Cavia porcellus RPL23 Uncharacterized protein

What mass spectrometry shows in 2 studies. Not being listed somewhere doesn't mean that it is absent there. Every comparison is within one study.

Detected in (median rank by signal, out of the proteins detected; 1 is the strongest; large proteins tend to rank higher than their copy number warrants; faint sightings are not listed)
sclera [rank 740 of 6100 (1 study)]
retina [rank 990 of 6600 (1 study)]
choroid [rank 1000 of 6700 (1 study)]

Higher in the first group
aortic constriction plus isoproterenol heart failure vs sham control — left ventricle free wall of guinea pig hearts — 1.4-fold (n=4)